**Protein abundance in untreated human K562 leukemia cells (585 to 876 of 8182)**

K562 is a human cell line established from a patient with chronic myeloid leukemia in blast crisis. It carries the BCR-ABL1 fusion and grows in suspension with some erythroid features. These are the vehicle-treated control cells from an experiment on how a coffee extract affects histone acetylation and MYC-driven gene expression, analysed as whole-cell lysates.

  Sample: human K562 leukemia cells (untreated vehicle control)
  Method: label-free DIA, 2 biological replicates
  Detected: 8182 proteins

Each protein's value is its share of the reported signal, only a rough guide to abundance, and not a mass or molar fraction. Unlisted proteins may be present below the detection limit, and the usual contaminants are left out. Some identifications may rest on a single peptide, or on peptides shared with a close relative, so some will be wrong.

| gene name | protein | abundance (ppm) |
| --- | --- | --- |
| AIMP1 | Aminoacyl tRNA synthase complex-interacting multifunctional protein 1 | 290 |
| SH2B1 | SH2B adapter protein 1 | 290 |
| TMX3 | Protein disulfide-isomerase TMX3 | 290 |
| BLM | RecQ-like DNA helicase BLM | 290 |
| ATXN10 | Ataxin-10 | 290 |
| RAB7A | Ras-related protein Rab-7a | 290 |
| CNOT1 | CCR4-NOT transcription complex subunit 1 | 290 |
| DTD1 | D-aminoacyl-tRNA deacylase 1 | 290 |
| DNAJC9 | DnaJ homolog subfamily C member 9 | 290 |
| SRSF9 | Serine/arginine-rich splicing factor 9 | 290 |
| GNS | N-acetylglucosamine-6-sulfatase | 290 |
| PCNP | PEST proteolytic signal-containing nuclear protein | 290 |
| NMT1 | Glycylpeptide N-tetradecanoyltransferase 1 | 290 |
| KCTD15 | BTB/POZ domain-containing protein KCTD15 | 290 |
| CAT | Catalase | 290 |
| METAP1 | Methionine aminopeptidase 1 | 290 |
| YWHAH | 14-3-3 protein eta | 290 |
| PRMT1 | Protein arginine N-methyltransferase 1 | 290 |
| PPAT | Amidophosphoribosyltransferase | 290 |
| EIF3G | Eukaryotic translation initiation factor 3 subunit G | 290 |
| RPL23A | Large ribosomal subunit protein uL23 | 290 |
| GGH | Gamma-glutamyl hydrolase | 290 |
| RAB3GAP2 | Rab3 GTPase-activating protein non-catalytic subunit | 290 |
| CFL1 | Cofilin-1 | 290 |
| AP2B1 | AP-2 complex subunit beta | 290 |
| PMPCB | Mitochondrial-processing peptidase subunit beta | 290 |
| MYO9B | Unconventional myosin-IXb | 290 |
| DENND4C | DENN domain-containing protein 4C | 290 |
| MTA2 | Metastasis-associated protein MTA2 | 290 |
| SAFB2 | Scaffold attachment factor B2 | 290 |
| EIF5 | Eukaryotic translation initiation factor 5 | 290 |
| NUDT4B | Diphosphoinositol polyphosphate phosphohydrolase NUDT4B | 290 |
| RNASET2 | Ribonuclease T2 | 290 |
| EIF4E | Eukaryotic translation initiation factor 4E | 280 |
| NUDT5 | ADP-sugar pyrophosphatase | 280 |
| H2AC4/H2AC11/H2AC7/… | Histone H2A type 1-B/E | 280 |
| ABCF1 | ATP-binding cassette sub-family F member 1 | 280 |
| EIF2S3 | Eukaryotic translation initiation factor 2 subunit 3 | 280 |
| SLK | STE20-like serine/threonine-protein kinase | 280 |
| SUZ12 | Polycomb protein SUZ12 | 280 |
| CDC26 | Anaphase-promoting complex subunit CDC26 | 280 |
| SCO1 | Protein SCO1 homolog, mitochondrial | 280 |
| MINDY3 | Ubiquitin carboxyl-terminal hydrolase MINDY-3 | 280 |
| UNC45A | Protein unc-45 homolog A | 280 |
| UGP2 | UTP--glucose-1-phosphate uridylyltransferase | 280 |
| RSL1D1 | Ribosomal L1 domain-containing protein 1 | 280 |
| MRPS23 | Small ribosomal subunit protein mS23 | 280 |
| APEX1 | DNA repair nuclease/redox regulator APEX1 | 280 |
| NPEPPS | Puromycin-sensitive aminopeptidase | 280 |
| SUGT1 | Protein SGT1 homolog | 280 |
| MYH9 | Myosin-9 | 280 |
| MRPL44 | Large ribosomal subunit protein mL44 | 280 |
| GNB2 | Guanine nucleotide-binding protein G(I)/G(S)/G(T) subunit beta-2 | 280 |
| POLD2 | DNA polymerase delta subunit 2 | 280 |
| OTUB1 | Ubiquitin thioesterase OTUB1 | 280 |
| MARS1 | Methionine--tRNA ligase, cytoplasmic | 280 |
| SLC25A4 | ADP/ATP translocase 1 | 280 |
| LUC7L2 | Putative RNA-binding protein Luc7-like 2 | 280 |
| PSMC2 | 26S proteasome regulatory subunit 7 | 280 |
| KANK2 | KN motif and ankyrin repeat domain-containing protein 2 | 280 |
| EZR | Ezrin | 280 |
| EPC2 | Enhancer of polycomb homolog 2 | 280 |
| SMS | Spermine synthase | 280 |
| MCM5 | DNA replication licensing factor MCM5 | 280 |
| MON2 | Protein MON2 homolog | 280 |
| ETFA | Electron transfer flavoprotein subunit alpha, mitochondrial | 280 |
| SPART | Spartin | 280 |
| MYL6 | Myosin light polypeptide 6 | 280 |
| PPP5C | Serine/threonine-protein phosphatase 5 | 280 |
| USP19 | Ubiquitin carboxyl-terminal hydrolase 19 | 270 |
| LYAR | Cell growth-regulating nucleolar protein | 270 |
| MYL12B/MYL12A | Myosin regulatory light chain 12B | 270 |
| KIF20A | Kinesin-like protein KIF20A | 270 |
| AARSD1 | Alanyl-tRNA editing protein Aarsd1 | 270 |
| TNRC6B | Trinucleotide repeat-containing gene 6B protein | 270 |
| MRTO4 | mRNA turnover protein 4 homolog | 270 |
| SPTBN1 | Spectrin beta chain, non-erythrocytic 1 | 270 |
| PRKCA | Protein kinase C alpha type | 270 |
| NOC3L | Nucleolar complex protein 3 homolog | 270 |
| NELFCD | Negative elongation factor C/D | 270 |
| CSTF2T | Cleavage stimulation factor subunit 2 tau variant | 270 |
| HNRNPUL2 | Heterogeneous nuclear ribonucleoprotein U-like protein 2 | 270 |
| PPP2R2A | Serine/threonine-protein phosphatase 2A 55 kDa regulatory subunit B alpha isoform | 270 |
| TNPO1 | Transportin-1 | 270 |
| EAPP | E2F-associated phosphoprotein | 270 |
| RPL6 | Large ribosomal subunit protein eL6 | 270 |
| EIF4G1 | Eukaryotic translation initiation factor 4 gamma 1 | 270 |
| NUDCD1 | NudC domain-containing protein 1 | 260 |
| NAA10 | N-alpha-acetyltransferase 10 | 260 |
| TMCO3 | Transmembrane and coiled-coil domain-containing protein 3 | 260 |
| NLN | Neurolysin, mitochondrial | 260 |
| PMS2 | Mismatch repair endonuclease PMS2 | 260 |
| DCTPP1 | dCTP pyrophosphatase 1 | 260 |
| MCM7 | DNA replication licensing factor MCM7 | 260 |
| CDC42 | Cell division control protein 42 homolog | 260 |
| DDX59 | Probable ATP-dependent RNA helicase DDX59 | 260 |
| BLVRB | Flavin reductase (NADPH) | 260 |
| RPL18 | Large ribosomal subunit protein eL18 | 260 |
| UBR4 | E3 ubiquitin-protein ligase UBR4 | 260 |
| USO1 | General vesicular transport factor p115 | 260 |
| NUP93 | Nuclear pore complex protein Nup93 | 260 |
| SHMT2 | Serine hydroxymethyltransferase, mitochondrial | 260 |
| TAGLN2 | Transgelin-2 | 260 |
| CMPK1 | UMP-CMP kinase | 260 |
| CPOX | Oxygen-dependent coproporphyrinogen-III oxidase, mitochondrial | 260 |
| TAF5L | TAF5-like RNA polymerase II p300/CBP-associated factor-associated factor 65 kDa subunit 5L | 260 |
| UQCRFS1 | Cytochrome b-c1 complex subunit Rieske, mitochondrial | 260 |
| SLC25A5 | ADP/ATP translocase 2 | 260 |
| CAD | Multifunctional protein CAD | 260 |
| POLR2A | DNA-directed RNA polymerase II subunit RPB1 | 260 |
| CBS | Cystathionine beta-synthase | 260 |
| ASPSCR1 | Tether containing UBX domain for GLUT4 | 250 |
| ACACA | Acetyl-CoA carboxylase 1 | 250 |
| PGRMC2 | Membrane-associated progesterone receptor component 2 | 250 |
| SRSF6 | Serine/arginine-rich splicing factor 6 | 250 |
| DNAJB11 | DnaJ homolog subfamily B member 11 | 250 |
| ATP2B1 | Plasma membrane calcium-transporting ATPase 1 | 250 |
| ABCF2 | ATP-binding cassette sub-family F member 2 | 250 |
| PMPCA | Mitochondrial-processing peptidase subunit alpha | 250 |
| SCYL2 | SCY1-like protein 2 | 250 |
| HARS2 | Histidine--tRNA ligase, mitochondrial | 250 |
| DAZAP1 | DAZ-associated protein 1 | 250 |
| PDLIM1 | PDZ and LIM domain protein 1 | 250 |
| ASMTL | Probable bifunctional dTTP/UTP pyrophosphatase/methyltransferase protein | 250 |
| TTLL12 | Tubulin--tyrosine ligase-like protein 12 | 250 |
| MCM6 | DNA replication licensing factor MCM6 | 250 |
| CAVIN1 | Caveolae-associated protein 1 | 250 |
| FARSB | Phenylalanine--tRNA ligase beta subunit | 250 |
| PFAS | Phosphoribosylformylglycinamidine synthase | 250 |
| CNPY2 | Protein canopy homolog 2 | 250 |
| SARNP | SAP domain-containing ribonucleoprotein | 250 |
| SYNJ2 | Synaptojanin-2 | 250 |
| GSTP1 | Glutathione S-transferase P | 250 |
| PSMC1 | 26S proteasome regulatory subunit 4 | 250 |
| PKP2 | Plakophilin-2 | 250 |
| SAFB | Scaffold attachment factor B1 | 250 |
| UBE2N | Ubiquitin-conjugating enzyme E2 N | 250 |
| PIGG | GPI ethanolamine phosphate transferase 2, catalytic subunit | 250 |
| EIF5B | Eukaryotic translation initiation factor 5B | 250 |
| DDX51 | ATP-dependent RNA helicase DDX51 | 250 |
| TFDP1 | Transcription factor Dp-1 | 250 |
| COLGALT1 | Procollagen galactosyltransferase 1 | 250 |
| AKR1C3 | Aldo-keto reductase family 1 member C3 | 240 |
| KRR1 | KRR1 small subunit processome component homolog | 240 |
| SRRM2 | Serine/arginine repetitive matrix protein 2 | 240 |
| AKAP12 | A-kinase anchor protein 12 | 240 |
| BST2 | Bone marrow stromal antigen 2 | 240 |
| PDCD11 | Protein RRP5 homolog | 240 |
| NUP54 | Nucleoporin p54 | 240 |
| NAPA | Alpha-soluble NSF attachment protein | 240 |
| PRPS1 | Ribose-phosphate pyrophosphokinase 1 | 240 |
| ARID4B | AT-rich interactive domain-containing protein 4B | 240 |
| ZC3H4 | Zinc finger CCCH domain-containing protein 4 | 240 |
| STT3A | Dolichyl-diphosphooligosaccharide--protein glycosyltransferase subunit STT3A | 240 |
| PSMC4 | 26S proteasome regulatory subunit 6B | 240 |
| CTSC | Dipeptidyl peptidase 1 | 240 |
| NCBP1 | Nuclear cap-binding protein subunit 1 | 240 |
| EPS15L1 | Epidermal growth factor receptor substrate 15-like 1 | 240 |
| ANKS1A | Ankyrin repeat and SAM domain-containing protein 1A | 240 |
| SPN | Leukosialin | 240 |
| LONP1 | Lon protease homolog, mitochondrial | 240 |
| NPM3 | Nucleoplasmin-3 | 240 |
| WDR77 | Methylosome protein WDR77 | 240 |
| PSIP1 | PC4 and SFRS1-interacting protein | 240 |
| TOMM70 | Mitochondrial import receptor subunit TOM70 | 240 |
| RPN2 | Dolichyl-diphosphooligosaccharide--protein glycosyltransferase subunit 2 | 240 |
| MPP1 | 55 kDa erythrocyte membrane protein | 240 |
| LCLAT1 | Lysocardiolipin acyltransferase 1 | 240 |
| THRAP3 | Thyroid hormone receptor-associated protein 3 | 240 |
| CYC1 | Cytochrome c1, heme protein, mitochondrial | 240 |
| EIF3A | Eukaryotic translation initiation factor 3 subunit A | 240 |
| RAB1A | Ras-related protein Rab-1A | 240 |
| NUP188 | Nucleoporin NUP188 | 240 |
| GPD2 | Glycerol-3-phosphate dehydrogenase, mitochondrial | 240 |
| PDCD10 | Programmed cell death protein 10 | 240 |
| NSUN5 | 28S rRNA (cytosine-C(5))-methyltransferase | 240 |
| NUP214 | Nuclear pore complex protein Nup214 | 240 |
| ZYX | Zyxin | 240 |
| RPL31 | Large ribosomal subunit protein eL31 | 230 |
| NOSTRIN | Nostrin | 230 |
| DEK | Protein DEK | 230 |
| CYFIP1 | Cytoplasmic FMR1-interacting protein 1 | 230 |
| RPS24 | Small ribosomal subunit protein eS24 | 230 |
| PNPT1 | Polyribonucleotide nucleotidyltransferase 1, mitochondrial | 230 |
| RAP1A | Ras-related protein Rap-1A | 230 |
| GCAT | 2-amino-3-ketobutyrate coenzyme A ligase, mitochondrial | 230 |
| PIN1 | Peptidyl-prolyl cis-trans isomerase NIMA-interacting 1 | 230 |
| PSMD1 | 26S proteasome non-ATPase regulatory subunit 1 | 230 |
| POLR1C | DNA-directed RNA polymerases I and III subunit RPAC1 | 230 |
| GNPDA1 | Glucosamine-6-phosphate deaminase 1 | 230 |
| EIF3E | Eukaryotic translation initiation factor 3 subunit E | 230 |
| BRCA1 | Breast cancer type 1 susceptibility protein | 230 |
| BCKDHB | 2-oxoisovalerate dehydrogenase subunit beta, mitochondrial | 230 |
| FKBP1A | Peptidyl-prolyl cis-trans isomerase FKBP1A | 230 |
| TRIM4 | E3 ubiquitin-protein ligase TRIM4 | 230 |
| STX16 | Syntaxin-16 | 230 |
| FUBP3 | Far upstream element-binding protein 3 | 230 |
| HMGN5 | High mobility group nucleosome-binding domain-containing protein 5 | 230 |
| MAP7 | Ensconsin | 230 |
| FTH1 | Ferritin heavy chain | 230 |
| NSF | Vesicle-fusing ATPase | 230 |
| COX4I1 | Cytochrome c oxidase subunit 4 isoform 1, mitochondrial | 230 |
| VPS13C | Intermembrane lipid transfer protein VPS13C | 230 |
| SEC24C | Protein transport protein Sec24C | 230 |
| ACTR2 | Actin-related protein 2 | 230 |
| MIA3 | Transport and Golgi organization protein 1 homolog | 230 |
| SLC25A3 | Solute carrier family 25 member 3 | 230 |
| MAT2A | S-adenosylmethionine synthase isoform type-2 | 230 |
| DDX31 | ATP-dependent DNA helicase DDX31 | 230 |
| ANKRD17 | Ankyrin repeat domain-containing protein 17 | 230 |
| GLUD1 | Glutamate dehydrogenase 1, mitochondrial | 230 |
| SEC23IP | SEC23-interacting protein | 230 |
| EFTUD2 | 116 kDa U5 small nuclear ribonucleoprotein component | 230 |
| RNPS1 | RNA-binding protein with serine-rich domain 1 | 230 |
| ALDH18A1 | Delta-1-pyrroline-5-carboxylate synthase | 230 |
| TNIK | TRAF2 and NCK-interacting protein kinase | 220 |
| MOGS | Mannosyl-oligosaccharide glucosidase | 220 |
| PSTPIP2 | Proline-serine-threonine phosphatase-interacting protein 2 | 220 |
| CHID1 | Chitinase domain-containing protein 1 | 220 |
| RPS13 | Small ribosomal subunit protein uS15 | 220 |
| SEC13 | Protein SEC13 homolog | 220 |
| SRSF10 | Serine/arginine-rich splicing factor 10 | 220 |
| HTATSF1 | 17S U2 SnRNP complex component HTATSF1 | 220 |
| STT3B | Dolichyl-diphosphooligosaccharide--protein glycosyltransferase subunit STT3B | 220 |
| TRMT2A | tRNA (uracil-5-)-methyltransferase homolog A | 220 |
| TMED2 | Transmembrane emp24 domain-containing protein 2 | 220 |
| CAVIN2 | Caveolae-associated protein 2 | 220 |
| MMAB | Corrinoid adenosyltransferase MMAB | 220 |
| CORO1C | Coronin-1C | 220 |
| HNRNPA0 | Heterogeneous nuclear ribonucleoprotein A0 | 220 |
| SMU1 | WD40 repeat-containing protein SMU1 | 220 |
| FLNC | Filamin-C | 220 |
| PGM2 | Phosphopentomutase | 220 |
| TIMM50 | Mitochondrial import inner membrane translocase subunit TIM50 | 220 |
| CAPNS1 | Calpain small subunit 1 | 220 |
| ROCK1 | Rho-associated protein kinase 1 | 220 |
| RANBP2 | E3 SUMO-protein ligase RanBP2 | 220 |
| GEMIN5 | Gem-associated protein 5 | 220 |
| CTTN | Src substrate cortactin | 220 |
| NGLY1 | Peptide-N(4)-(N-acetyl-beta-glucosaminyl)asparagine amidase | 220 |
| ANXA7 | Annexin A7 | 220 |
| ABCB1 | ATP-dependent translocase ABCB1 | 220 |
| TXNDC12 | Thioredoxin domain-containing protein 12 | 220 |
| MCM2 | DNA replication licensing factor MCM2 | 220 |
| RDX | Radixin | 220 |
| MCM3 | DNA replication licensing factor MCM3 | 220 |
| FAU | Ubiquitin-like FUBI-ribosomal protein eS30 fusion protein | 220 |
| CBL | E3 ubiquitin-protein ligase CBL | 220 |
| CIAPIN1 | Anamorsin | 220 |
| ACTN1 | Alpha-actinin-1 | 220 |
| SUPT6H | Transcription elongation factor SPT6 | 220 |
| CDC42BPA | Serine/threonine-protein kinase MRCK alpha | 220 |
| TTC1 | Tetratricopeptide repeat protein 1 | 220 |
| NFU1 | NFU1 iron-sulfur cluster scaffold homolog, mitochondrial | 220 |
| STOM | Stomatin | 220 |
| GNAS | Guanine nucleotide-binding protein G(s) subunit alpha isoforms XLas | 220 |
| ACADVL | Very long-chain specific acyl-CoA dehydrogenase, mitochondrial | 220 |
| TTC17 | Tetratricopeptide repeat protein 17 | 220 |
| ZRANB2 | Zinc finger Ran-binding domain-containing protein 2 | 220 |
| PFDN2 | Prefoldin subunit 2 | 220 |
| COPB2 | Coatomer subunit beta' | 210 |
| CANT1 | Soluble calcium-activated nucleotidase 1 | 210 |
| PABPN1 | Polyadenylate-binding protein 2 | 210 |
| SRRT | Serrate RNA effector molecule homolog | 210 |
| BCL7A | B-cell CLL/lymphoma 7 protein family member A | 210 |
| CLUH | Clustered mitochondria protein homolog | 210 |
| SF3B1 | Splicing factor 3B subunit 1 | 210 |
| RECQL | ATP-dependent DNA helicase Q1 | 210 |
| GARS1 | Glycine--tRNA ligase | 210 |
| LARP1 | La-related protein 1 | 210 |
| ARPC1B | Actin-related protein 2/3 complex subunit 1B | 210 |
| KIF2C | Kinesin-like protein KIF2C | 210 |
| MAGEB2 | Melanoma-associated antigen B2 | 210 |
| MCM4 | DNA replication licensing factor MCM4 | 210 |
| ZNF670 | Zinc finger protein 670 | 210 |
| EIF3L | Eukaryotic translation initiation factor 3 subunit L | 210 |
| IDH3A | Isocitrate dehydrogenase [NAD] subunit alpha, mitochondrial | 210 |
| AARS2 | Alanine--tRNA ligase, mitochondrial | 210 |
| QARS1 | Glutamine--tRNA ligase | 210 |
| TSPYL1 | Testis-specific Y-encoded-like protein 1 | 210 |
| PRDX3 | Thioredoxin-dependent peroxide reductase, mitochondrial | 210 |
| CLASP2 | CLIP-associating protein 2 | 210 |
| MAGEC1 | Melanoma-associated antigen C1 | 210 |
| SPTAN1 | Spectrin alpha chain, non-erythrocytic 1 | 210 |
| CAND1 | Cullin-associated NEDD8-dissociated protein 1 | 210 |
| LAMP2 | Lysosome-associated membrane glycoprotein 2 | 210 |
| CCT4 | T-complex protein 1 subunit delta | 210 |
| MRPL32 | Large ribosomal subunit protein bL32m | 210 |
| FDPS | Farnesyl pyrophosphate synthase | 210 |
| ATAD3B | ATPase family AAA domain-containing protein 3B | 210 |
| MIOS | GATOR2 complex protein MIOS | 210 |
| CTSD | Cathepsin D | 210 |